tyrS Tyrosine--tRNA ligase in Clostridioides difficile [Q18C40]

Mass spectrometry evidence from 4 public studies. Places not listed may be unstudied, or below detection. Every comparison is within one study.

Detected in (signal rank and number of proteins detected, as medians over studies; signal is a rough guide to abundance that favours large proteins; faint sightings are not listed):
  cultured cells (Clostridioides difficile with Agathobacter rectalis) [no. 150 of 1700 (1 study)]
  cultured cells [no. 170 of 1600 (3 studies, 130 to 200)]
  spores [no. 190 of 1100 (1 study)]